Title: Proteome of cultured Mesodinium rubrum ciliates carrying stolen Geminigera cryophila nucleus and plastids (rows 1–154 of 308)

Mesodinium rubrum is a marine ciliate that eats the cryptophyte alga Geminigera cryophila. It keeps the alga's plastids and also a transcriptionally active algal nucleus, the kleptokaryon, which lets it run and replicate the stolen photosynthetic machinery. Cultures were grown under different light conditions to study photoacclimation, and the cells were collected on filters and analysed together here.

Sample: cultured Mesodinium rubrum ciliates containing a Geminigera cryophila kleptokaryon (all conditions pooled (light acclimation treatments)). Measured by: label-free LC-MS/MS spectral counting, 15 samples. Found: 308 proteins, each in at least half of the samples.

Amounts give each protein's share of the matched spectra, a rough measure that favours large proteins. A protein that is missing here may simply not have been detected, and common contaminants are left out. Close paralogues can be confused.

{"gene_name": "A0A8E8PJL5", "description": "Tubulin alpha chain", "matched_species": "Placidida sp.", "share (%)": 9, "found_in": "15/15"}
{"gene_name": "A1YZ12", "description": "Tubulin beta chain", "matched_species": "Mesodinium rubrum", "share (%)": 6.7, "found_in": "15/15"}
{"gene_name": "cpeB", "description": "Phycoerythrin beta subunit", "matched_species": "Teleaulax amphioxeia", "share (%)": 5.3, "found_in": "15/15"}
{"gene_name": "atpB", "description": "ATP synthase subunit beta", "matched_species": "Teleaulax amphioxeia", "share (%)": 3, "found_in": "15/15"}
{"gene_name": "psbB", "description": "Photosystem II CP47 reaction center protein", "matched_species": "Teleaulax amphioxeia", "share (%)": 2.6, "found_in": "15/15"}
{"gene_name": "GUITHDRAFT_64866", "description": "ATP synthase subunit beta", "matched_species": "Guillardia theta", "share (%)": 2.4, "found_in": "15/15"}
{"gene_name": "atpA", "description": "ATP synthase subunit alpha", "matched_species": "Teleaulax amphioxeia", "share (%)": 2.1, "found_in": "15/15"}
{"gene_name": "GUITHDRAFT_97120", "description": "Ubiquitin-superoxide dismutase fusion protein", "matched_species": "Guillardia theta", "share (%)": 1.8, "found_in": "15/15"}
{"gene_name": "rbcS", "description": "Multifunctional fusion protein", "matched_species": "Teleaulax amphioxeia", "share (%)": 1.7, "found_in": "15/15"}
{"gene_name": "GUITHDRAFT_152165", "description": "Glyceraldehyde-3-phosphate dehydrogenase", "matched_species": "Guillardia theta", "share (%)": 1.6, "found_in": "15/15"}
{"gene_name": "rbcL", "description": "Ribulose bisphosphate carboxylase large chain", "matched_species": "Teleaulax amphioxeia", "share (%)": 1.5, "found_in": "15/15"}
{"gene_name": "psbC", "description": "Photosystem II CP43 reaction center protein", "matched_species": "Teleaulax amphioxeia", "share (%)": 1.5, "found_in": "15/15"}
{"gene_name": "clpC", "description": "Clp protease ATP binding subunit", "matched_species": "Teleaulax amphioxeia", "share (%)": 1.1, "found_in": "15/15"}
{"gene_name": "psaB", "description": "Photosystem I P700 chlorophyll a apoprotein A2", "matched_species": "Teleaulax amphioxeia", "share (%)": 0.99, "found_in": "15/15"}
{"gene_name": "GUITHDRAFT_161592", "description": "Heat shock protein 70", "matched_species": "Guillardia theta", "share (%)": 0.96, "found_in": "15/15"}
{"gene_name": "HSP70er", "description": "Heat shock protein 70, ER luminal", "matched_species": "Guillardia theta", "share (%)": 0.9, "found_in": "15/15"}
{"gene_name": "GUITHDRAFT_166560", "description": "Actin", "matched_species": "Guillardia theta", "share (%)": 0.89, "found_in": "15/15"}
{"gene_name": "GUITHDRAFT_83993", "description": "Histidine kinase/HSP90-like ATPase domain-containing protein", "matched_species": "Guillardia theta", "share (%)": 0.88, "found_in": "15/15"}
{"gene_name": "GUITHDRAFT_95940", "description": "Histone H4", "matched_species": "Guillardia theta", "share (%)": 0.84, "found_in": "15/15"}
{"gene_name": "Lhcr13", "description": "Light-harvesting Chl a protein 13", "matched_species": "Guillardia theta", "share (%)": 0.78, "found_in": "15/15"}
{"gene_name": "atp1", "description": "ATP synthase subunit alpha", "matched_species": "Teleaulax amphioxeia", "share (%)": 0.76, "found_in": "14/15"}
{"gene_name": "hEFL-1", "description": "Translation elongation factor 1 like-protein", "matched_species": "Guillardia theta", "share (%)": 0.75, "found_in": "15/15"}
{"gene_name": "dnaK", "description": "Chaperone protein DnaK", "matched_species": "Teleaulax amphioxeia", "share (%)": 0.73, "found_in": "15/15"}
{"gene_name": "GUITHDRAFT_159541", "description": "RNA helicase", "matched_species": "Guillardia theta", "share (%)": 0.72, "found_in": "15/15"}
{"gene_name": "GUITHDRAFT_86869", "description": "Elongation factor 2", "matched_species": "Guillardia theta", "share (%)": 0.7, "found_in": "15/15"}
{"gene_name": "HSP90-2", "description": "Heat shock protein 90-2", "matched_species": "Arabidopsis thaliana", "share (%)": 0.68, "found_in": "15/15"}
{"gene_name": "psbD", "description": "Photosystem II D2 protein", "matched_species": "Teleaulax amphioxeia", "share (%)": 0.66, "found_in": "15/15"}
{"gene_name": "CDC48", "description": "CDC48-like protein", "matched_species": "Guillardia theta", "share (%)": 0.65, "found_in": "15/15"}
{"gene_name": "GUITHDRAFT_108767", "description": "Uncharacterized protein", "matched_species": "Guillardia theta", "share (%)": 0.63, "found_in": "15/15"}
{"gene_name": "A0A0C3SG44", "description": "Photosystem II protein D1", "matched_species": "Guillardia theta", "share (%)": 0.62, "found_in": "15/15"}
{"gene_name": "psaD", "description": "Photosystem I reaction center subunit II", "matched_species": "Teleaulax amphioxeia", "share (%)": 0.58, "found_in": "15/15"}
{"gene_name": "GAPDH", "description": "Glyceraldehyde-3-phosphate dehydrogenase", "matched_species": "Guillardia theta", "share (%)": 0.58, "found_in": "15/15"}
{"gene_name": "GUITHDRAFT_68771", "description": "Uncharacterized protein", "matched_species": "Guillardia theta", "share (%)": 0.57, "found_in": "15/15"}
{"gene_name": "GUITHDRAFT_67657", "description": "Transketolase", "matched_species": "Guillardia theta", "share (%)": 0.51, "found_in": "15/15"}
{"gene_name": "ftsH", "description": "ATP-dependent zinc metalloprotease FtsH", "matched_species": "Teleaulax amphioxeia", "share (%)": 0.5, "found_in": "14/15"}
{"gene_name": "Lhcr1", "description": "Red algal type", "matched_species": "Guillardia theta", "share (%)": 0.46, "found_in": "15/15"}
{"gene_name": "GUITHDRAFT_80135", "description": "Phosphoglycerate kinase", "matched_species": "Guillardia theta", "share (%)": 0.46, "found_in": "15/15"}
{"gene_name": "GUITHDRAFT_86435", "description": "AAA+ ATPase domain-containing protein", "matched_species": "Guillardia theta", "share (%)": 0.46, "found_in": "15/15"}
{"gene_name": "RPS3e", "description": "40S ribosomal protein S3", "matched_species": "Guillardia theta", "share (%)": 0.46, "found_in": "15/15"}
{"gene_name": "psaA", "description": "Photosystem I P700 chlorophyll a apoprotein A1", "matched_species": "Teleaulax amphioxeia", "share (%)": 0.46, "found_in": "15/15"}
{"gene_name": "GUITHDRAFT_95798", "description": "Aconitate hydratase B", "matched_species": "Guillardia theta", "share (%)": 0.45, "found_in": "15/15"}
{"gene_name": "GUITHDRAFT_159450", "description": "pyridoxal 5'-phosphate synthase (glutamine hydrolyzing)", "matched_species": "Guillardia theta", "share (%)": 0.43, "found_in": "15/15"}
{"gene_name": "A0A0H4SP13", "description": "Photosystem I iron-sulfur center", "matched_species": "Teleaulax amphioxeia", "share (%)": 0.43, "found_in": "15/15"}
{"gene_name": "CHLH", "description": "magnesium chelatase", "matched_species": "Guillardia theta", "share (%)": 0.41, "found_in": "15/15"}
{"gene_name": "GUITHDRAFT_95571", "description": "Serine hydroxymethyltransferase", "matched_species": "Guillardia theta", "share (%)": 0.4, "found_in": "15/15"}
{"gene_name": "A0A0H4SLT5", "description": "AAA+ ATPase domain-containing protein", "matched_species": "Teleaulax amphioxeia", "share (%)": 0.39, "found_in": "15/15"}
{"gene_name": "groEL", "description": "Chaperonin GroEL", "matched_species": "Teleaulax amphioxeia", "share (%)": 0.39, "found_in": "15/15"}
{"gene_name": "Hsc70-4", "description": "Heat shock 70 kDa protein cognate 4", "matched_species": "Drosophila melanogaster", "share (%)": 0.38, "found_in": "15/15"}
{"gene_name": "ECRASSUSDP1_LOCUS9342", "description": "Tubulin alpha chain", "matched_species": "Euplotes crassus", "share (%)": 0.37, "found_in": "15/15"}
{"gene_name": "GUITHDRAFT_86064", "description": "phosphopyruvate hydratase", "matched_species": "Guillardia theta", "share (%)": 0.37, "found_in": "15/15"}
{"gene_name": "GUITHDRAFT_162722", "description": "NAC-A/B domain-containing protein", "matched_species": "Guillardia theta", "share (%)": 0.36, "found_in": "14/15"}
{"gene_name": "VHA-B2", "description": "V-type proton ATPase subunit B2", "matched_species": "Arabidopsis thaliana", "share (%)": 0.36, "found_in": "15/15"}
{"gene_name": "GUITHDRAFT_83986", "description": "Mitochondrial processing peptidase beta subunit", "matched_species": "Guillardia theta", "share (%)": 0.36, "found_in": "14/15"}
{"gene_name": "GUITHDRAFT_160160", "description": "Histidine kinase/HSP90-like ATPase domain-containing protein", "matched_species": "Guillardia theta", "share (%)": 0.36, "found_in": "15/15"}
{"gene_name": "GUITHDRAFT_97957", "description": "fructose-bisphosphatase", "matched_species": "Guillardia theta", "share (%)": 0.36, "found_in": "15/15"}
{"gene_name": "GUITHDRAFT_110013", "description": "Adenosylhomocysteinase", "matched_species": "Guillardia theta", "share (%)": 0.35, "found_in": "15/15"}
{"gene_name": "psbW", "description": "Photosystem II reaction center Psb28 protein", "matched_species": "Teleaulax amphioxeia", "share (%)": 0.35, "found_in": "15/15"}
{"gene_name": "groEL", "description": "Chaperonin GroEL", "matched_species": "Yoonia vestfoldensis", "share (%)": 0.34, "found_in": "13/15"}
{"gene_name": "TUBB1", "description": "Tubulin beta-1 chain", "matched_species": "Arabidopsis thaliana", "share (%)": 0.34, "found_in": "11/15"}
{"gene_name": "GUITHDRAFT_91519", "description": "Geranylgeranyl diphosphate reductase, chloroplastic", "matched_species": "Guillardia theta", "share (%)": 0.34, "found_in": "15/15"}
{"gene_name": "A0A0C3SG93", "description": "ATP synthase subunit beta", "matched_species": "Guillardia theta", "share (%)": 0.33, "found_in": "14/15"}
{"gene_name": "Lhcr10", "description": "Light-harvesting Chl a protein 10", "matched_species": "Guillardia theta", "share (%)": 0.32, "found_in": "15/15"}
{"gene_name": "GUITHDRAFT_117281", "description": "ornithine carbamoyltransferase", "matched_species": "Guillardia theta", "share (%)": 0.32, "found_in": "15/15"}
{"gene_name": "gbss", "description": "Granule-bound starch synthase 1, chloroplastic/amyloplastic", "matched_species": "Guillardia theta", "share (%)": 0.31, "found_in": "15/15"}
{"gene_name": "A0A0C3SG77", "description": "ATP synthase subunit alpha", "matched_species": "Guillardia theta", "share (%)": 0.3, "found_in": "15/15"}
{"gene_name": "GUITHDRAFT_160213", "description": "Carbamoyl phosphate synthase arginine-specific large chain", "matched_species": "Guillardia theta", "share (%)": 0.3, "found_in": "15/15"}
{"gene_name": "A0A0C3SG48", "description": "Uncharacterized protein", "matched_species": "Guillardia theta", "share (%)": 0.29, "found_in": "15/15"}
{"gene_name": "GUITHDRAFT_151225", "description": "14-3-3 domain-containing protein", "matched_species": "Guillardia theta", "share (%)": 0.29, "found_in": "15/15"}
{"gene_name": "GUITHDRAFT_97833", "description": "Carbamoyl phosphate synthase arginine-specific large chain", "matched_species": "Guillardia theta", "share (%)": 0.29, "found_in": "15/15"}
{"gene_name": "GUITHDRAFT_149840", "description": "Phosphoglycerate kinase", "matched_species": "Guillardia theta", "share (%)": 0.28, "found_in": "15/15"}
{"gene_name": "GUITHDRAFT_150858", "description": "F-ATPase gamma subunit", "matched_species": "Guillardia theta", "share (%)": 0.28, "found_in": "15/15"}
{"gene_name": "GUITHDRAFT_65159", "description": "phosphoribosylamine--glycine ligase", "matched_species": "Guillardia theta", "share (%)": 0.28, "found_in": "14/15"}
{"gene_name": "GUITHDRAFT_165899", "description": "glutamate synthase (NADH)", "matched_species": "Guillardia theta", "share (%)": 0.27, "found_in": "15/15"}
{"gene_name": "atpE", "description": "ATP synthase CF1 epsilon subunit", "matched_species": "Teleaulax amphioxeia", "share (%)": 0.27, "found_in": "15/15"}
{"gene_name": "GUITHDRAFT_159102", "description": "sulfate adenylyltransferase", "matched_species": "Guillardia theta", "share (%)": 0.27, "found_in": "15/15"}
{"gene_name": "GUITHDRAFT_162347", "description": "ferredoxin--NADP(+) reductase", "matched_species": "Guillardia theta", "share (%)": 0.26, "found_in": "14/15"}
{"gene_name": "GUITHDRAFT_158188", "description": "3-isopropylmalate dehydrogenase", "matched_species": "Guillardia theta", "share (%)": 0.25, "found_in": "15/15"}
{"gene_name": "tufA", "description": "Elongation factor Tu", "matched_species": "Teleaulax amphioxeia", "share (%)": 0.25, "found_in": "14/15"}
{"gene_name": "METM", "description": "S-adenosylmethionine synthase", "matched_species": "Arabidopsis thaliana", "share (%)": 0.24, "found_in": "14/15"}
{"gene_name": "CPEA19", "description": "Phycoerythrin alpha subunit 19", "matched_species": "Guillardia theta", "share (%)": 0.24, "found_in": "14/15"}
{"gene_name": "GUITHDRAFT_159764", "description": "Methionine synthase", "matched_species": "Guillardia theta", "share (%)": 0.23, "found_in": "15/15"}
{"gene_name": "rpoC", "description": "DNA-directed RNA polymerase subunit beta'", "matched_species": "Glaciecola punicea", "share (%)": 0.22, "found_in": "14/15"}
{"gene_name": "tuf", "description": "Elongation factor Tu", "matched_species": "Yoonia vestfoldensis", "share (%)": 0.22, "found_in": "14/15"}
{"gene_name": "GUITHDRAFT_85736", "description": "Elongation factor Tu", "matched_species": "Guillardia theta", "share (%)": 0.22, "found_in": "15/15"}
{"gene_name": "GUITHDRAFT_87417", "description": "Citrate synthase", "matched_species": "Guillardia theta", "share (%)": 0.21, "found_in": "14/15"}
{"gene_name": "GUITHDRAFT_152339", "description": "Uncharacterized protein", "matched_species": "Guillardia theta", "share (%)": 0.21, "found_in": "13/15"}
{"gene_name": "RPL8e", "description": "Large subunit ribosomal protein L8e, cytoplasmic", "matched_species": "Guillardia theta", "share (%)": 0.21, "found_in": "15/15"}
{"gene_name": "psaL", "description": "Photosystem I reaction center subunit XI", "matched_species": "Teleaulax amphioxeia", "share (%)": 0.21, "found_in": "14/15"}
{"gene_name": "GUITHDRAFT_114664", "description": "Transaldolase", "matched_species": "Guillardia theta", "share (%)": 0.21, "found_in": "15/15"}
{"gene_name": "GUITHDRAFT_150032", "description": "RuvB-like helicase", "matched_species": "Guillardia theta", "share (%)": 0.21, "found_in": "14/15"}
{"gene_name": "rps5", "description": "Small ribosomal subunit protein uS5c", "matched_species": "Teleaulax amphioxeia", "share (%)": 0.21, "found_in": "14/15"}
{"gene_name": "GUITHDRAFT_160083", "description": "Glycine cleavage system P protein", "matched_species": "Guillardia theta", "share (%)": 0.21, "found_in": "15/15"}
{"gene_name": "GUITHDRAFT_159701", "description": "Proteasome subunit alpha type", "matched_species": "Guillardia theta", "share (%)": 0.21, "found_in": "15/15"}
{"gene_name": "GUITHDRAFT_90746", "description": "GTP-binding nuclear protein", "matched_species": "Guillardia theta", "share (%)": 0.21, "found_in": "15/15"}
{"gene_name": "GUITHDRAFT_90320", "description": "RNA helicase", "matched_species": "Guillardia theta", "share (%)": 0.2, "found_in": "15/15"}
{"gene_name": "GUITHDRAFT_166049", "description": "AAA+ ATPase domain-containing protein", "matched_species": "Guillardia theta", "share (%)": 0.2, "found_in": "15/15"}
{"gene_name": "atpD", "description": "ATP synthase subunit beta", "matched_species": "Yoonia vestfoldensis", "share (%)": 0.2, "found_in": "14/15"}
{"gene_name": "Lhcr7", "description": "Light-harvesting Chl a protein 7", "matched_species": "Guillardia theta", "share (%)": 0.2, "found_in": "12/15"}
{"gene_name": "GUITHDRAFT_143855", "description": "Class II aldolase/adducin N-terminal domain-containing protein", "matched_species": "Guillardia theta", "share (%)": 0.2, "found_in": "15/15"}
{"gene_name": "GUITHDRAFT_99268", "description": "Alpha-1,4 glucan phosphorylase", "matched_species": "Guillardia theta", "share (%)": 0.2, "found_in": "15/15"}
{"gene_name": "GUITHDRAFT_70655", "description": "Endoplasmic reticulum chaperone BIP", "matched_species": "Guillardia theta", "share (%)": 0.2, "found_in": "14/15"}
{"gene_name": "GUITHDRAFT_88396", "description": "RNA helicase", "matched_species": "Guillardia theta", "share (%)": 0.2, "found_in": "15/15"}
{"gene_name": "GUITHDRAFT_109662", "description": "Tr-type G domain-containing protein", "matched_species": "Guillardia theta", "share (%)": 0.2, "found_in": "13/15"}
{"gene_name": "GUITHDRAFT_164516", "description": "H(+)-transporting two-sector ATPase", "matched_species": "Guillardia theta", "share (%)": 0.2, "found_in": "15/15"}
{"gene_name": "GUITHDRAFT_164016", "description": "Uncharacterized protein", "matched_species": "Guillardia theta", "share (%)": 0.19, "found_in": "15/15"}
{"gene_name": "RIN1", "description": "RuvB-like protein 1", "matched_species": "Arabidopsis thaliana", "share (%)": 0.19, "found_in": "15/15"}
{"gene_name": "GUITHDRAFT_158636", "description": "phosphoribosylformylglycinamidine cyclo-ligase", "matched_species": "Guillardia theta", "share (%)": 0.19, "found_in": "15/15"}
{"gene_name": "GUITHDRAFT_148758", "description": "ribose-phosphate diphosphokinase", "matched_species": "Guillardia theta", "share (%)": 0.19, "found_in": "14/15"}
{"gene_name": "GUITHDRAFT_162713", "description": "26S proteasome regulatory complex, ATPase RPT6", "matched_species": "Guillardia theta", "share (%)": 0.19, "found_in": "13/15"}
{"gene_name": "rpl2", "description": "Large ribosomal subunit protein uL2m", "matched_species": "Teleaulax amphioxeia", "share (%)": 0.18, "found_in": "15/15"}
{"gene_name": "GUITHDRAFT_136636", "description": "Proteasome subunit alpha type", "matched_species": "Guillardia theta", "share (%)": 0.18, "found_in": "15/15"}
{"gene_name": "GUITHDRAFT_155429", "description": "Elongation factor 3", "matched_species": "Guillardia theta", "share (%)": 0.18, "found_in": "15/15"}
{"gene_name": "GUITHDRAFT_177674", "description": "Chaperone DnaK, mitochondrial", "matched_species": "Guillardia theta", "share (%)": 0.18, "found_in": "14/15"}
{"gene_name": "GUITHDRAFT_157638", "description": "Malonyl-CoA:ACP transacylase (MAT) domain-containing protein", "matched_species": "Guillardia theta", "share (%)": 0.18, "found_in": "14/15"}
{"gene_name": "GUITHDRAFT_154188", "description": "Malate dehydrogenase", "matched_species": "Guillardia theta", "share (%)": 0.18, "found_in": "15/15"}
{"gene_name": "A0A8E8U7D0", "description": "Tubulin alpha chain", "matched_species": "Placidida sp.", "share (%)": 0.18, "found_in": "9/15"}
{"gene_name": "GUITHDRAFT_108894", "description": "diaminopimelate epimerase", "matched_species": "Guillardia theta", "share (%)": 0.17, "found_in": "15/15"}
{"gene_name": "CPEA1", "description": "Phycoerythrin subunit 1", "matched_species": "Guillardia theta", "share (%)": 0.17, "found_in": "15/15"}
{"gene_name": "RPS18e_1", "description": "Small subunit ribosomal protein S18e_1, cytoplasmic", "matched_species": "Guillardia theta", "share (%)": 0.17, "found_in": "14/15"}
{"gene_name": "ilvB", "description": "Acetolactate synthase", "matched_species": "Teleaulax amphioxeia", "share (%)": 0.17, "found_in": "13/15"}
{"gene_name": "GUITHDRAFT_97111", "description": "Uncharacterized protein", "matched_species": "Guillardia theta", "share (%)": 0.16, "found_in": "15/15"}
{"gene_name": "GUITHDRAFT_159919", "description": "Phosphoribosylformylglycinamidine synthase", "matched_species": "Guillardia theta", "share (%)": 0.16, "found_in": "14/15"}
{"gene_name": "GUITHDRAFT_118062", "description": "Cation-transporting P-type ATPase N-terminal domain-containing protein", "matched_species": "Guillardia theta", "share (%)": 0.16, "found_in": "15/15"}
{"gene_name": "A0AAD1XSW6", "description": "CFA20 domain-containing protein", "matched_species": "Euplotes crassus", "share (%)": 0.15, "found_in": "14/15"}
{"gene_name": "GUITHDRAFT_159055", "description": "OBG-type G domain-containing protein", "matched_species": "Guillardia theta", "share (%)": 0.15, "found_in": "15/15"}
{"gene_name": "GUITHDRAFT_91639", "description": "Adenylate kinase", "matched_species": "Guillardia theta", "share (%)": 0.15, "found_in": "14/15"}
{"gene_name": "GUITHDRAFT_73589", "description": "ADP/ATP translocase", "matched_species": "Guillardia theta", "share (%)": 0.15, "found_in": "15/15"}
{"gene_name": "GUITHDRAFT_153592", "description": "Ferritin", "matched_species": "Guillardia theta", "share (%)": 0.15, "found_in": "15/15"}
{"gene_name": "RPL4e", "description": "Large subunit ribosomal protein L4e, cytoplasmic", "matched_species": "Guillardia theta", "share (%)": 0.15, "found_in": "14/15"}
{"gene_name": "fusA", "description": "Elongation factor G", "matched_species": "Yoonia vestfoldensis", "share (%)": 0.15, "found_in": "12/15"}
{"gene_name": "psbV", "description": "Photosystem II cytochrome c550", "matched_species": "Teleaulax amphioxeia", "share (%)": 0.15, "found_in": "12/15"}
{"gene_name": "OEZ85_005463", "description": "RuvB-like helicase", "matched_species": "Tetradesmus obliquus", "share (%)": 0.15, "found_in": "14/15"}
{"gene_name": "chlI", "description": "Mg-protoporphyrin IX chelatase", "matched_species": "Teleaulax amphioxeia", "share (%)": 0.15, "found_in": "14/15"}
{"gene_name": "GUITHDRAFT_88543", "description": "glutamate synthase (ferredoxin)", "matched_species": "Guillardia theta", "share (%)": 0.15, "found_in": "14/15"}
{"gene_name": "GUITHDRAFT_96015", "description": "ADP/ATP translocase", "matched_species": "Guillardia theta", "share (%)": 0.15, "found_in": "12/15"}
{"gene_name": "GUITHDRAFT_158568", "description": "Dihydrolipoyl dehydrogenase", "matched_species": "Guillardia theta", "share (%)": 0.14, "found_in": "14/15"}
{"gene_name": "rpsK", "description": "Small ribosomal subunit protein uS11", "matched_species": "Yoonia vestfoldensis", "share (%)": 0.14, "found_in": "11/15"}
{"gene_name": "GUITHDRAFT_63981", "description": "4-hydroxy-3-methylbut-2-en-1-yl diphosphate synthase (ferredoxin), chloroplastic", "matched_species": "Guillardia theta", "share (%)": 0.14, "found_in": "15/15"}
{"gene_name": "A0A0C3SG12", "description": "Cytochrome b6", "matched_species": "Guillardia theta", "share (%)": 0.14, "found_in": "12/15"}
{"gene_name": "GUITHDRAFT_159396", "description": "26S proteasome regulatory complex, ATPase RPT5", "matched_species": "Guillardia theta", "share (%)": 0.14, "found_in": "13/15"}
{"gene_name": "RPL7e_1", "description": "Large subunit ribosomal protein L7e_1, cytoplasmic", "matched_species": "Guillardia theta", "share (%)": 0.14, "found_in": "15/15"}
{"gene_name": "GUITHDRAFT_155718", "description": "Phosphagen kinase C-terminal domain-containing protein", "matched_species": "Guillardia theta", "share (%)": 0.14, "found_in": "15/15"}
{"gene_name": "GUITHDRAFT_150684", "description": "Proteasome subunit alpha type", "matched_species": "Guillardia theta", "share (%)": 0.14, "found_in": "12/15"}
{"gene_name": "GUITHDRAFT_97880", "description": "Uncharacterized protein", "matched_species": "Guillardia theta", "share (%)": 0.13, "found_in": "14/15"}
{"gene_name": "RPL30e", "description": "Large subunit ribosomal protein L30e, cytoplasmic", "matched_species": "Guillardia theta", "share (%)": 0.13, "found_in": "15/15"}
{"gene_name": "GUITHDRAFT_165621", "description": "ADP,ATP carrier protein", "matched_species": "Guillardia theta", "share (%)": 0.13, "found_in": "14/15"}
{"gene_name": "GUITHDRAFT_131584", "description": "Phosphoglycerate mutase", "matched_species": "Guillardia theta", "share (%)": 0.13, "found_in": "14/15"}
{"gene_name": "A0A0C3SGE9", "description": "AAA+ ATPase domain-containing protein", "matched_species": "Guillardia theta", "share (%)": 0.13, "found_in": "15/15"}
{"gene_name": "A0A0C3SGE1", "description": "Elongation factor Tu", "matched_species": "Guillardia theta", "share (%)": 0.13, "found_in": "14/15"}
{"gene_name": "RPL23Ae", "description": "Large subunit ribosomal protein L23Ae, cytoplasmic", "matched_species": "Guillardia theta", "share (%)": 0.13, "found_in": "14/15"}
{"gene_name": "GUITHDRAFT_96154", "description": "D-lactate dehydrogenase (cytochrome)", "matched_species": "Guillardia theta", "share (%)": 0.13, "found_in": "13/15"}
{"gene_name": "A0A0C3SG06", "description": "Clp protease ATP binding subunit", "matched_species": "Guillardia theta", "share (%)": 0.13, "found_in": "12/15"}
{"gene_name": "GUITHDRAFT_71007", "description": "GS catalytic domain-containing protein", "matched_species": "Guillardia theta", "share (%)": 0.13, "found_in": "14/15"}
{"gene_name": "GUITHDRAFT_153197", "description": "RNA helicase", "matched_species": "Guillardia theta", "share (%)": 0.13, "found_in": "14/15"}

Alpha and beta tubulins lead the list, followed by a large block of proteins from the stolen cryptophyte plastid, including phycoerythrin beta, photosystem I and II core subunits, light-harvesting proteins and both Rubisco subunits. Values are each protein's share of all spectra in the pooled sample, not absolute amounts. Proteins were identified by similarity to related cryptophyte and ciliate references, so names and species assignments are approximate. Some identifications are assigned to marine bacteria, so some proteins, possibly including chaperones such as DnaK and GroEL, may come from bacteria caught on the filters.